TG 18:1_18:2_22:4

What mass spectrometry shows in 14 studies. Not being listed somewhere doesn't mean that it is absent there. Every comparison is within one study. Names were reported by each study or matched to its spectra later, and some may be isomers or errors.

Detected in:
• bone (Homo sapiens): 1 study
• U2OS cells (Homo sapiens): 1 study
• blood plasma (Homo sapiens): 1 study
• MIA PaCa-2 cells (Homo sapiens): 1 study
• PANC-1 cells (Homo sapiens): 1 study
• blood (Homo sapiens): 1 study
• white adipose tissue (Homo sapiens): 1 study
• brown adipose tissue (Mus musculus): 1 study
• ear skin (Mus musculus): 1 study
• skeletal muscle (Mus musculus): 1 study
• testis (Mus musculus): 1 study
• retina (Mus musculus): 1 study
• blood serum (Mus musculus): 1 study
• blood serum (Mus musculus with Toxoplasma gondii): 1 study
• heart (Mus musculus): 1 study
• adipose tissue (Mus musculus): 1 study
• inguinal adipose tissue (Mus musculus): 1 study
• perigonadal adipose tissue (Mus musculus): 1 study
• perigonadal white adipose tissue (Mus musculus): 1 study
• liver (Mus musculus): 1 study
• blood plasma (Rattus norvegicus): 1 study

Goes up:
• blood plasma of adult human donors; diabetic kidney disease vs healthy control: 1.5x (n=15)
• perigonadal white adipose tissue of adult mice; adipocyte-specific HSL knockout vs control: 1.8x (n=4)
• human U2OS osteosarcoma cells expressing Dmr-PERK; dimerizer (8 h) vs untreated: 2x (n=3)
• human U2OS osteosarcoma cells expressing Dmr-PERK; dimerizer (24 h) vs untreated: 3.3x (n=3)

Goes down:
• brown adipose tissue of 8-10 week old male C57BL/6J mice; Fads2 knockout vs wild type: 2.4x (n=3)
• perigonadal white adipose tissue of adult mice; adipocyte-specific ATGL knockout vs control: 2.7x (n=4)